Proteome of neurites from cultured mouse cortical neurons (rows 1–324 of 4543)

Primary cortical neurons from mouse were grown on microporous filter inserts, so that axons and dendrites grow through the pores onto the underside while cell bodies remain on top. Material scraped from the underside gives a neurite fraction largely free of nuclei. Its total protein was digested and measured by label-free mass spectrometry, with abundance estimated by iBAQ.

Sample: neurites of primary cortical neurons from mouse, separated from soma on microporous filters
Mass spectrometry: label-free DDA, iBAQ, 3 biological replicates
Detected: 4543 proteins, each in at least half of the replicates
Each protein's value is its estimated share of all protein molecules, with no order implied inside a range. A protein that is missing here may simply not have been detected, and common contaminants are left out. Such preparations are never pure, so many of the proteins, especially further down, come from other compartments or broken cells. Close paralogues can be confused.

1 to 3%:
Basp1: annotated in: cell membrane and cell projection; Gap43: annotated in: cell membrane and cell projection; Gng2: annotated in: cell membrane; Ppia: annotated in: cytoplasm and secreted; Ywhae: annotated in: nucleus and cytoplasm; Ywhaz: annotated in: cytoplasm and melanosome.

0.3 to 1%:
Aldoa: annotated in: cytoplasm and myofibril; Arhgdia: annotated in: cytoplasm; Atp1a3: annotated in: cell membrane; Atp1b1: annotated in: cell membrane and apical cell membrane; Atp5f1a: annotated in: mitochondrion and cell membrane; Atp5f1b: annotated in: mitochondrion; Atp6v1a: annotated in: cytoplasm and cytosol; Atp6v1b2: annotated in: apical cell membrane and melanosome; Cfl1: annotated in: nucleus and cytoplasm; Ckb: annotated in: cytoplasm and cytosol; Cltc: annotated in: cytoplasmic vesicle membrane and membrane.
Cycs: annotated in: mitochondrion; Dpysl2: annotated in: cytoplasm and cytosol; Dpysl3: annotated in: cytoplasm and cell projection; Dpysl5: annotated in: cytoplasm; Eef1a1: annotated in: cytoplasm and nucleus; Eno1: annotated in: cytoplasm and cell membrane; Fscn1: annotated in: cytoplasm and cytosol; Gapdh: annotated in: cytoplasm and cytosol; Gdi1: annotated in: cytoplasm and Golgi; Gnao1: annotated in: cell membrane and membrane; Got1: annotated in: cytoplasm.
Gpi: annotated in: cytoplasm and secreted; Gpm6a: annotated in: cell membrane and cell projection; H4c1: annotated in: nucleus and chromosome; Hspa8: annotated in: cytoplasm and melanosome; Ldha: annotated in: cytoplasm; Marcks: annotated in: cell membrane and cytoplasm; Mdh1: annotated in: cytoplasm and cytosol; Mdh2: annotated in: mitochondrion; Mif: annotated in: secreted and cytoplasm; Pebp1: annotated in: cytoplasm; Pgam1.
Pgk1: annotated in: cytoplasm and cytosol; Pkm: annotated in: cytoplasm and nucleus; Ppp2r1a: annotated in: cytoplasm and nucleus; Stxbp1: annotated in: cytoplasm and cytosol; Thy1: annotated in: cell membrane; Tkt; Uchl1: annotated in: cytoplasm and endoplasmic reticulum; Ywhab: annotated in: cytoplasm and melanosome; Ywhag: annotated in: cytoplasm and cytosol; Ywhah: annotated in: cytoplasm; Ywhaq: annotated in: cytoplasm.

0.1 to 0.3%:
Acat1: annotated in: mitochondrion; Acly: annotated in: cytoplasm and cytosol; Aco2: annotated in: mitochondrion; Acot7: annotated in: cytoplasm and cytosol; Actr2: annotated in: cytoplasm and cytoskeleton; Actr3: annotated in: cytoplasm and cytoskeleton; Ak1: annotated in: cytoplasm; Akr1b1: annotated in: cytoplasm; Amph: annotated in: cytoplasmic vesicle and secretory vesicle.
Ap2a1: annotated in: cell membrane and membrane; Ap2a2: annotated in: cell membrane and membrane; Ap2b1: annotated in: cell membrane and membrane; Ap2m1: annotated in: cell membrane and membrane; Ap2s1: annotated in: cell membrane and membrane; Apoe: annotated in: secreted and extracellular space; Arf4: annotated in: Golgi and membrane; Arf5: annotated in: Golgi and cytoplasm; Arl6ip5: annotated in: endoplasmic reticulum and cell membrane.
Arpc2: annotated in: cytoplasm and cytoskeleton; Arpc3: annotated in: cytoplasm and cytoskeleton; Arpc4: annotated in: cytoplasm and cytoskeleton; Atp5f1c: annotated in: mitochondrion; Atp5f1d: annotated in: mitochondrion; Atp5if1: annotated in: mitochondrion; Atp5mf: annotated in: mitochondrion; Atp5pd: annotated in: mitochondrion; Atp5pf: annotated in: mitochondrion.
Atp6v0a1: annotated in: cytoplasmic vesicle and clathrin-coated vesicle membrane; Atp6v0d1: annotated in: membrane and lysosome; Atp6v1e1: annotated in: apical cell membrane and cytoplasmic vesicle; Atp6v1f: annotated in: cytoplasmic vesicle and secretory vesicle; Atp6v1g1: annotated in: apical cell membrane; Atp6v1g2: annotated in: melanosome and cytoplasmic vesicle; Atp6v1h: annotated in: cytoplasmic vesicle and clathrin-coated vesicle membrane; Camk2a: annotated in: cytoplasm and synapse; Camk2b: annotated in: cytoplasm and cytoskeleton.
Camkv: annotated in: cell membrane and cytoplasmic vesicle membrane; Cap1: annotated in: cell membrane; Capza2; Casp3: annotated in: cytoplasm; Cct5: annotated in: cytoplasm and cytoskeleton; Cd200: annotated in: cell membrane; Cdc42: annotated in: cell membrane and midbody; Clta: annotated in: cytoplasmic vesicle membrane and membrane; Cmpk1: annotated in: nucleus and cytoplasm.
Cnrip1; Cntn1: annotated in: cell membrane; Coro1a: annotated in: cytoplasm and cytoskeleton; Cox5a: annotated in: mitochondrion; Cplx2: annotated in: cytoplasm and cytosol; Crip2; Cs: annotated in: mitochondrion; Csnk2b: annotated in: nucleus; Cxadr: annotated in: cell membrane and basolateral cell membrane.
Dctn2: annotated in: cytoplasm and cytoskeleton; Ddah1; Dpysl4: annotated in: cytoplasm; Dstn; Dynll1: annotated in: cytoplasm and cytoskeleton; Dynlrb1: annotated in: cytoplasm and cytoskeleton; Eef2: annotated in: cytoplasm and nucleus; Eif5a: annotated in: cytoplasm and nucleus; Eno2: annotated in: cytoplasm and cell membrane.
Fabp5: annotated in: cytoplasm and nucleus; Fasn: annotated in: cytoplasm and melanosome; Fkbp1a: annotated in: cytoplasm and cytosol; Gda; Gdi2: annotated in: cytoplasm and membrane; Gnaq: annotated in: cell membrane and Golgi; Gnb1; Hint1: annotated in: cytoplasm and nucleus; Hk1: annotated in: mitochondrion and cytoplasm.
Hprt1: annotated in: cytoplasm; Hsbp1: annotated in: nucleus; Hsp90aa1: annotated in: nucleus and cytoplasm; Hsp90ab1: annotated in: cytoplasm and melanosome; Hspa4: annotated in: cytoplasm; Hspd1: annotated in: mitochondrion; Hspe1: annotated in: mitochondrion; Idh1: annotated in: cytoplasm and cytosol; Idh3a: annotated in: mitochondrion.
Kpnb1: annotated in: cytoplasm and nucleus; Ldhb: annotated in: cytoplasm and mitochondrion; Ly6h: annotated in: cell membrane; Map1b: annotated in: cytoplasm and cytoskeleton; Map1lc3a: annotated in: endomembrane system and cytoplasmic vesicle; Map1lc3b: annotated in: cytoplasmic vesicle and autophagosome membrane; Mapre1: annotated in: cytoplasm and cytoskeleton; Marcksl1: annotated in: cytoplasm and cytoskeleton; Mtch2: annotated in: mitochondrion.
Mtco2: annotated in: mitochondrion; Mtpn: annotated in: cytoplasm and nucleus; Nap1l1: annotated in: nucleus and cytoplasm; Ncdn: annotated in: cytoplasm and cytosol; Ndrg1: annotated in: cytoplasm and cytosol; Nme1: annotated in: cytoplasm and nucleus; Nsf: annotated in: cytoplasm; Oxct1: annotated in: mitochondrion; Pafah1b2: annotated in: cytoplasm.
Park7: annotated in: cell membrane and cytoplasm; Pea15: annotated in: cytoplasm; Pfkp: annotated in: cytoplasm; Pfn1: annotated in: cytoplasm and cytoskeleton; Pgls: annotated in: cytoplasm; Ppp3ca: annotated in: cytoplasm and cell membrane; Ppp3r1: annotated in: cytoplasm and cytosol; Prdx1: annotated in: cytoplasm; Prdx2: annotated in: cytoplasm.
Prdx5: annotated in: mitochondrion and cytoplasm; Prkar2b: annotated in: cytoplasm and cell membrane; Psmb1: annotated in: cytoplasm and nucleus; Ptges3: annotated in: cytoplasm; Rab10: annotated in: cytoplasmic vesicle membrane and Golgi; Rab14: annotated in: recycling endosome and early endosome membrane; Rab3a: annotated in: cytoplasm and cytosol; Rab3c: annotated in: cell membrane; Rab7a: annotated in: cytoplasmic vesicle and phagosome membrane.
Rac1/Rac2: annotated in: cell membrane and melanosome; Rhoa/Rhoc: annotated in: cell membrane and cytoplasm; Rhob: annotated in: late endosome membrane and cell membrane; Rtn4: annotated in: endoplasmic reticulum and cell membrane; Scrn1: annotated in: cytoplasm; Sfxn3: annotated in: mitochondrion; Sh3bgrl3: annotated in: cytoplasm and cytosol; Sh3gl2: annotated in: cytoplasm and membrane; Skp1.
Slc25a22: annotated in: mitochondrion; Slc25a3: annotated in: mitochondrion; Slc3a2: annotated in: apical cell membrane and cell membrane; Snap25: annotated in: cytoplasm and perinuclear region; Snap91: annotated in: cell membrane and membrane; Snca: annotated in: cytoplasm and membrane; Sncb: annotated in: cytoplasm; Sod1: annotated in: cytoplasm and nucleus; Sptbn1: annotated in: cytoplasm and cytoskeleton.
Stmn1: annotated in: cytoplasm and cytoskeleton; Stmn2: annotated in: cytoplasm and perinuclear region; Stx1a: annotated in: cytoplasmic vesicle and secretory vesicle; Stx1b: annotated in: membrane; Sv2a: annotated in: presynapse and cytoplasmic vesicle; Syn1: annotated in: synapse and Golgi; Syn2: annotated in: synapse; Syngr1: annotated in: cytoplasmic vesicle and secretory vesicle; Syngr3: annotated in: cytoplasmic vesicle and secretory vesicle.
Syp: annotated in: cytoplasmic vesicle and secretory vesicle; Syt1: annotated in: cytoplasmic vesicle and secretory vesicle membrane; Tmod2: annotated in: cytoplasm and cytoskeleton; Tpi1: annotated in: cytoplasm; Tppp: annotated in: Golgi and cytoplasm; Tpt1: annotated in: cytoplasm; Tspan14: annotated in: cell membrane; Tubb3: annotated in: cytoplasm and cytoskeleton; Tubb4a: annotated in: cytoplasm and cytoskeleton.
Tubb6: annotated in: cytoplasm and cytoskeleton; Txn: annotated in: nucleus and cytoplasm; Uba1: annotated in: cytoplasm and mitochondrion; Ube2n: annotated in: nucleus and cytoplasm; Uqcrb: annotated in: mitochondrion; Vat1: annotated in: cytoplasm and mitochondrion; Vcp: annotated in: cytoplasm and cytosol; Vsnl1.

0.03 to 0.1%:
Aars1: annotated in: cytoplasm and nucleus; Acat2: annotated in: cytoplasm and cytosol; Arl3: annotated in: Golgi and cytoplasm; Arpc1a: annotated in: cytoplasm and cytoskeleton; Atp1a1: annotated in: cell membrane and basolateral cell membrane; Atp6v0c: annotated in: cytoplasmic vesicle and clathrin-coated vesicle membrane; Atp6v1c1: annotated in: cytoplasmic vesicle and secretory vesicle; Banf1: annotated in: nucleus and chromosome; Bdh1: annotated in: mitochondrion; Bin1: annotated in: nucleus and cytoplasm; C1qbp: annotated in: mitochondrion and nucleus; Cacybp: annotated in: nucleus and cytoplasm; Cadm3: annotated in: cell membrane and cell junction; Calb1; Cand1: annotated in: cytoplasm and nucleus; Cbr1: annotated in: cytoplasm; Cct2: annotated in: cytoplasm.
Cct3: annotated in: cytoplasm; Cct6a: annotated in: cytoplasm; Cct7: annotated in: cytoplasm; Cct8: annotated in: cytoplasm and cytoskeleton; Cd81: annotated in: cell membrane and basolateral cell membrane; Ckmt1: annotated in: mitochondrion; Cltb: annotated in: cytoplasmic vesicle membrane and membrane; Coro1c: annotated in: cell membrane and cell projection; Cotl1: annotated in: cytoplasm and cytoskeleton; Cplx1: annotated in: cytoplasm and cytosol; Cyb5r3: annotated in: endoplasmic reticulum and mitochondrion; Dbi: annotated in: endoplasmic reticulum and Golgi; Dbn1: annotated in: cytoplasm and cell projection; Dnajc5: annotated in: cytoplasm and cytosol; Dync1h1: annotated in: cytoplasm and cytoskeleton; Dynll2: annotated in: cytoplasm and cytoskeleton; Eef1a2: annotated in: endoplasmic reticulum.
Elob: annotated in: nucleus; Eloc: annotated in: nucleus; Esd: annotated in: cytoplasm and cytoplasmic vesicle; Fabp3: annotated in: cytoplasm; Gdap1l1; Glrx3: annotated in: cytoplasm and cytosol; Gmfb; Gnai1: annotated in: nucleus and cytoplasm; Gng3: annotated in: cell membrane; Gng7: annotated in: cell membrane; Gpd1l: annotated in: cytoplasm; Hmgcs1: annotated in: cytoplasm; Hpcal4; Hsph1: annotated in: cytoplasm and nucleus; Idh3b; L1cam: annotated in: cell membrane and cell projection; Lasp1: annotated in: cytoplasm and cell cortex.
Lsamp: annotated in: cell membrane; Mal2: annotated in: cell membrane and apical cell membrane; Map2: annotated in: cytoplasm and cytoskeleton; Mapk1: annotated in: cytoplasm and cytoskeleton; Mcts1: annotated in: cytoplasm; Mgst3: annotated in: mitochondrion; Mtatp8: annotated in: mitochondrion; Myh10: annotated in: cell projection and lamellipodium; Myl12b/Myl9; Napb: annotated in: membrane; Nars1: annotated in: cytoplasm; Ncald; Negr1: annotated in: cell membrane; Nme2: annotated in: cytoplasm and cell projection; Npepps: annotated in: cytoplasm and cytosol; Nutf2: annotated in: cytoplasm and cytosol; Otub1: annotated in: cytoplasm.
Pacsin1: annotated in: cytoplasm and cell projection; Pafah1b1: annotated in: cytoplasm and cytoskeleton; Pcbp1: annotated in: nucleus and cytoplasm; Pcmt1: annotated in: cytoplasm and cytosol; Pdap1; Pdhb: annotated in: mitochondrion; Pfdn5: annotated in: nucleus; Pfkm: annotated in: cytoplasm and cell projection; Pfn2: annotated in: cytoplasm and cytoskeleton; Pgrmc1: annotated in: microsome membrane and endoplasmic reticulum; Pitpna: annotated in: cytoplasm and nucleus; Plcb1: annotated in: nucleus and cytoplasm; Ppa1: annotated in: cytoplasm; Ppp1r7: annotated in: nucleus; Ppp3cb: annotated in: cytoplasm; Prrt2: annotated in: cell membrane and presynaptic cell membrane; Psma4: annotated in: cytoplasm and nucleus.
Psma5: annotated in: cytoplasm and nucleus; Psmb3: annotated in: cytoplasm and nucleus; Psmb4: annotated in: cytoplasm and nucleus; Qdpr; Ranbp1; Scamp5: annotated in: cell membrane and Golgi; Sfxn1: annotated in: mitochondrion; Slc25a12: annotated in: mitochondrion; Slc25a4: annotated in: mitochondrion and membrane; Slc2a3: annotated in: cell membrane and perikaryon; Smap1: annotated in: cell membrane; Sod2: annotated in: mitochondrion; Srr; St13: annotated in: cytoplasm; Stip1: annotated in: cytoplasm and nucleus; Tagln3; Tbca: annotated in: cytoplasm and cytoskeleton.
Tcp1: annotated in: cytoplasm and cytosol; Ube2l3: annotated in: nucleus and cytoplasm; Ube2m; Ufm1: annotated in: nucleus and cytoplasm; Uqcrc2: annotated in: mitochondrion; Usp5: annotated in: cytoplasm and stress granule; Vamp2: annotated in: cytoplasmic vesicle and secretory vesicle; Vapa: annotated in: endoplasmic reticulum and cell membrane; Vdac1: annotated in: mitochondrion and cell membrane; Vps29: annotated in: cytoplasm and membrane; Vps35: annotated in: cytoplasm and membrane.

The top of the list is rich in proteins of growing axons and growth cones, including GAP43, BASP1, MARCKS, the CRMP family members DPYSL2, DPYSL3 and DPYSL5, and fascin, along with glycolytic enzymes and 14-3-3 proteins. Histone H4 is still detected at moderate levels, which points to some carry-over of cell-body material through the filter.